Dual 3',5'-cyclic-AMP and -GMP phosphodiesterase 11A (Pde11a) in Mus musculus [P0C1Q2]

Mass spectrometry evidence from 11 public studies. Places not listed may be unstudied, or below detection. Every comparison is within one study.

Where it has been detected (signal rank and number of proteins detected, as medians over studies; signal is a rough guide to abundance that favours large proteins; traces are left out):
cortical GFP-negative cells: rank 330 of 4700 (1 study)
cancer-associated fibroblasts: rank 2500 of 5500 (1 study)
hippocampus: rank 4500 of 8400 (1 study)
striatum: rank 4900 of 7800 (1 study)
dorsal root ganglion: rank 5400 of 8800 (2 studies, 5100 to 5600)
BV-2 cells: rank 5600 of 8100 (1 study)
brain: rank 6100 of 9400 (3 studies, 5600 to 6400)

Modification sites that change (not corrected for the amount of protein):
S446 phosphorylation (P0C1Q2): pilocarpine-induced status epilepticus vs mock treatment, both 4 h after, diazepam given to both — hippocampus of adult male C57BL/6N mice — 1.7x higher (n=4)